Title: Human blood serum proteome after depletion of abundant proteins, tuberculosis discovery cohort

Serum was collected from adults in three groups: healthy people with a negative interferon-gamma release assay, people with latent tuberculosis infection, and patients with pulmonary or extrapulmonary tuberculosis. Before tryptic digestion and data-independent (SWATH) mass spectrometry, the six most abundant serum proteins were removed by immunodepletion. This page covers the discovery cohort with all groups combined.

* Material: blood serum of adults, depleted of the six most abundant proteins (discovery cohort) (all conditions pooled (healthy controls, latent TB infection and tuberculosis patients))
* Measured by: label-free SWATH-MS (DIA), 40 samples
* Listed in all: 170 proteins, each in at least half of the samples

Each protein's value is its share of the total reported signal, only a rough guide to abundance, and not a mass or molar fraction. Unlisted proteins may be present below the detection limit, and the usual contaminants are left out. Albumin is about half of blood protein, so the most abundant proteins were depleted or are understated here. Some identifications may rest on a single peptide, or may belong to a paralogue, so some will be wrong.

Symbol	Accession	Protein name	Amount (ppm)
APOA1	P02647	Apolipoprotein A-I	130000
A2M	P01023	Alpha-2-macroglobulin	85000
HPX	P02790	Hemopexin	82000
C3	P01024	Complement C3	82000
CP	P00450	Ceruloplasmin	43000
SERPINA3	P01011	Alpha-1-antichymotrypsin	34000
GC	P02774	Vitamin D-binding protein	29000
A1BG	P04217	Alpha-1B-glycoprotein	22000
SERPING1	P05155	Plasma protease C1 inhibitor	19000
CFH	P08603	Complement factor H	17000
APOH	P02749	Beta-2-glycoprotein 1	17000
ITIH1	P19827	Inter-alpha-trypsin inhibitor heavy chain H1	15000
ITIH2	P19823	Inter-alpha-trypsin inhibitor heavy chain H2	14000
APOB	P04114	Apolipoprotein B-100	14000
VTN	P04004	Vitronectin	14000
ORM1	P02763	Alpha-1-acid glycoprotein 1	13000
AHSG	P02765	Alpha-2-HS-glycoprotein	13000
ORM2	P19652	Alpha-1-acid glycoprotein 2	12000
KNG1	P01042	Kininogen-1	12000
ITIH4	Q14624	Inter-alpha-trypsin inhibitor heavy chain H4	12000
HRG	P04196	Histidine-rich glycoprotein	12000
CFB	P00751	Complement factor B	11000
PLG	P00747	Plasminogen	10000
F2	P00734	Prothrombin	9600
APOA4	P06727	Apolipoprotein A-IV	9100
AGT	P01019	Angiotensinogen	8100
APOA2	P02652	Apolipoprotein A-II	7800
AMBP	P02760	Protein AMBP	7600
SERPINC1	P01008	Antithrombin-III	7500
APOC3	P02656	Apolipoprotein C-III	6600
APOE	P02649	Apolipoprotein E	6000
AFM	P43652	Afamin	5700
CLU	P10909	Clusterin	5600
PZP	P20742	Pregnancy zone protein	4800
SERPIND1	P05546	Heparin cofactor 2	4600
PON1	P27169	Serum paraoxonase/arylesterase 1	4600
RBP4	P02753	Retinol-binding protein 4	4600
C5	P01031	Complement C5	4400
LRG1	P02750	Leucine-rich alpha-2-glycoprotein	4300
TTR	P02766	Transthyretin	4300
GSN	P06396	Gelsolin	4000
FGA	P02671	Fibrinogen alpha chain	4000
IGFALS	P35858	Insulin-like growth factor-binding protein complex acid labile subunit	3400
C9	P02748	Complement component C9	3300
PPBP	P02775	Platelet basic protein	3200
C1S	P09871	Complement C1s subcomponent	3200
CFI	P05156	Complement factor I	3000
C1QB	P02746	Complement C1q subcomponent subunit B	3000
SERPINF2	P08697	Alpha-2-antiplasmin	2900
C1QC	P02747	Complement C1q subcomponent subunit C	2900
APOD	P05090	Apolipoprotein D	2800
SERPINF1	P36955	Pigment epithelium-derived factor	2700
APOM	O95445	Apolipoprotein M	2700
C7	P10643	Complement component C7	2700
F12	P00748	Coagulation factor XII	2700
C1R	P00736	Complement C1r subcomponent	2500
PGLYRP2	Q96PD5	N-acetylmuramoyl-L-alanine amidase	2500
C4BPA	P04003	C4b-binding protein alpha chain	2500
C4B	P0C0L5	Complement C4-B	2400
C6	P13671	Complement component C6	2200
SAA4	P35542	Serum amyloid A-4 protein	2200
KLKB1	P03952	Plasma kallikrein	2100
APCS	P02743	Serum amyloid P-component	2000
SERPINA7	P05543	Thyroxine-binding globulin	2000
C8B	P07358	Complement component C8 beta chain	2000
ITIH3	Q06033	Inter-alpha-trypsin inhibitor heavy chain H3	2000
C2	P06681	Complement C2	1900
CPN2	P22792	Carboxypeptidase N subunit 2	1900
C4A	P0C0L4	Complement C4-A	1900
APOC2	P02655	Apolipoprotein C-II	1800
C8A	P07357	Complement component C8 alpha chain	1800
SERPINA4	P29622	Kallistatin	1800
LUM	P51884	Lumican	1600
APOC1	P02654	Apolipoprotein C-I	1600
C8G	P07360	Complement component C8 gamma chain	1500
C1QA	P02745	Complement C1q subcomponent subunit A	1400
SERPINA6	P08185	Corticosteroid-binding globulin	1300
AZGP1	P25311	Zinc-alpha-2-glycoprotein	1100
CCDC65	Q8IXS2	Dynein regulatory complex subunit 2	1100
THBS1	P07996	Thrombospondin-1	1000
GPLD1	P80108	Phosphatidylinositol-glycan-specific phospholipase D	1000
LPA	P08519	Apolipoprotein(a)	940
CLEC3B	P05452	Tetranectin	910
PF4	P02776	Platelet factor 4	820
F10	P00742	Coagulation factor X	780
TF	P02787	Serotransferrin	760
PROS1	P07225	Vitamin K-dependent protein S	740
GPX3	P22352	Glutathione peroxidase 3	730
SHBG	P04278	Sex hormone-binding globulin	680
FN1	P02751	Fibronectin	660
F13B	P05160	Coagulation factor XIII B chain	660
FCN3	O75636	Ficolin-3	640
CPN1	P15169	Carboxypeptidase N catalytic chain	640
BTD	P43251	Biotinidase	590
CNDP1	Q96KN2	Beta-Ala-His dipeptidase	580
FETUB	Q9UGM5	Fetuin-B	560
HP	P00738	Haptoglobin	560
ATRN	O75882	Attractin	560
CPB2	Q96IY4	Carboxypeptidase B2	500
SERPINA10	Q9UK55	Protein Z-dependent protease inhibitor	440
BCHE	P06276	Cholinesterase	420
HGFAC	Q04756	Hepatocyte growth factor activator serine protease	410
CFHR2	P36980	Complement factor H-related protein 2	410
CRP	P02741	C-reactive protein	400
HABP2	Q14520	Factor VII-activating protease	370
SELENOP	P49908	Selenoprotein P	360
CFHR1	Q03591	Complement factor H-related protein 1	350
P0DOX6	P0DOX6	Immunoglobulin mu heavy chain	340
APOL1	O14791	Apolipoprotein L1	340
F9	P00740	Coagulation factor IX	340
FBLN1	P23142	Fibulin-1	330
CFP	P27918	Properdin	310
CD14	P08571	Monocyte differentiation antigen CD14	310
PAFAH2	Q99487	Platelet-activating factor acetylhydrolase 2, cytoplasmic	270
SERPINA5	P05154	Plasma serine protease inhibitor	270
F11	P03951	Coagulation factor XI	260
LCAT	P04180	Phosphatidylcholine-sterol acyltransferase	250
MST1	P26927	Hepatocyte growth factor-like protein	240
F5	P12259	Coagulation factor V	240
ECM1	Q16610	Extracellular matrix protein 1	240
SAA1	P0DJI8	Serum amyloid A-1 protein	230
ALB	P02768	Albumin	220
APOF	Q13790	Apolipoprotein F	220
HBB	P68871	Hemoglobin subunit beta	180
LGALS3BP	Q08380	Galectin-3-binding protein	170
IGFBP3	P17936	Insulin-like growth factor-binding protein 3	160
PRG4	Q92954	Proteoglycan 4	160
MASP1	P48740	Mannan-binding lectin serine protease 1	150
IGF2	P01344	Insulin-like growth factor 2	150
C1RL	Q9NZP8	Complement C1r subcomponent-like protein	150
PROZ	P22891	Vitamin K-dependent protein Z	140
MBL2	P11226	Mannose-binding protein C	130
CFHR5	Q9BXR6	Complement factor H-related protein 5	130
CRISP3	P54108	Cysteine-rich secretory protein 3	120
TGFBI	Q15582	Transforming growth factor-beta-induced protein ig-h3	120
FCGBP	Q9Y6R7	IgGFc-binding protein	110
B2M	P61769	Beta-2-microglobulin	110
PCYOX1	Q9UHG3	Prenylcysteine oxidase 1	110
HBA1	P69905	Hemoglobin subunit alpha	98
LBP	P18428	Lipopolysaccharide-binding protein	89
ADIPOQ	Q15848	Adiponectin	87
PROC	P04070	Vitamin K-dependent protein C	84
C4BPB	P20851	C4b-binding protein beta chain	81
SELL	P14151	L-selectin	76
GP1BA	P07359	Platelet glycoprotein Ib alpha chain	69
ACTG1	P63261	Actin, cytoplasmic 2	64
PLTP	P55058	Phospholipid transfer protein	63
EFEMP1	Q12805	EGF-containing fibulin-like extracellular matrix protein 1	60
CFD	P00746	Complement factor D	52
APOC4	P55056	Apolipoprotein C-IV	47
CRTAC1	Q9NQ79	Cartilage acidic protein 1	41
IGKC	P01834	Immunoglobulin kappa constant	40
IGLC2	P0DOY2	Immunoglobulin lambda constant 2	39
VASN	Q6EMK4	Vasorin	37
MASP2	O00187	Mannan-binding lectin serine protease 2	36
CA1	P00915	Carbonic anhydrase 1	34
COMP	P49747	Cartilage oligomeric matrix protein	31
PON3	Q15166	Serum paraoxonase/lactonase 3	28
CDH5	P33151	Cadherin-5	27
PI16	Q6UXB8	Peptidase inhibitor 16	27
SRGN	P10124	Serglycin	22
CD5L	O43866	CD5 antigen-like	21
IGF1	P05019	Insulin-like growth factor 1	21
LAMP2	P13473	Lysosome-associated membrane glycoprotein 2	21
LCP1	P13796	Plastin-2	20
SPARC	P09486	SPARC	16
LYZ	P61626	Lysozyme C	15
ICOSLG	O75144	ICOS ligand	14
HPR	P00739	Haptoglobin-related protein	13
GP5	P40197	Platelet glycoprotein V	11

Once the dominant proteins are removed, apolipoprotein A-I, alpha-2-macroglobulin, hemopexin and complement C3 lead the list. Below them come lipoproteins, protease inhibitors of the serpin and inter-alpha-trypsin inhibitor families, and complement and coagulation factors. Because of the depletion step, ranks describe the remaining serum proteins rather than whole serum. The cohort has 29 subjects, so some of the 40 replicates are repeat measurements of the same individuals.